SAUSA300_0871 (Uncharacterized protein SAUSA300_0871), Staphylococcus aureus

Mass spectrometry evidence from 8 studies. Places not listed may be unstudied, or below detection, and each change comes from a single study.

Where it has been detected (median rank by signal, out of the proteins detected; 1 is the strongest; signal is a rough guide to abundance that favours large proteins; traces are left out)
- cultured cells — #170 of 1400 (7 studies, 34 to 200)

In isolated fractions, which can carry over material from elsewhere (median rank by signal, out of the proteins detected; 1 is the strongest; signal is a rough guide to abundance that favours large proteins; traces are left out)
- cultured cells, culture medium — #170 of 1400 (1 study)

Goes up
- xdrA mutant vs wild type, stationary phase (15 h), in secreted proteins (TCA-precipitated culture supernatant) of Staphylococcus aureus USA300 LAC grown in TSB for 15 h: 1.9× (n=3)
- 6 µM L15 (5 h) vs DMSO, in Staphylococcus aureus USA300 Lac (JE2) cells: 1.9× (n=4)
- 16 h vs 3 h of growth, in cells of Staphylococcus aureus USA300 LAC grown in TSB: 1.9× (n=4)